# Fe(3+)-citrate-binding protein YfmC (yfmC), Bacillus subtilis

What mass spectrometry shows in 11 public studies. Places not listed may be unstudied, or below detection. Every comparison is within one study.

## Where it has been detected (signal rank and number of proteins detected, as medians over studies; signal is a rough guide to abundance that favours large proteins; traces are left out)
cultured cells | no. 330 of 1700 (8 studies, middle half 270 to 350)
pellicle biofilm | no. 480 of 2500 (1 study)
spores | no. 430 of 1500 (2 studies, 430 to 440)

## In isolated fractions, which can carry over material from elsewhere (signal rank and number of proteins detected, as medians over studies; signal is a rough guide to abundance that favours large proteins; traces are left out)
cultured cells, soluble fraction | no. 500 of 1700 (1 study)

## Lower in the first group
Bacillus subtilis PY79 cells with clean deletion of rsbRA-rsbS and all other stressosome components | 3% ethanol (60 min) vs untreated, in stressosome deletion strain | 2x (n=3)
Bacillus subtilis PY79 cells with stop codons in rsbRA and rsbS and deletion of other stressosome components | 3% ethanol (60 min) vs untreated, in rsbRA/rsbS stop-codon strain | 2.1x (n=3)
Bacillus subtilis 168 cells grown in LB | ymcA deletion vs wild type, late exponential phase | 1.9x (n=4)
Bacillus subtilis 168 cells grown in LB | ymcA deletion vs (p)ppGpp0 parent, late exponential phase | 1.7x (n=4)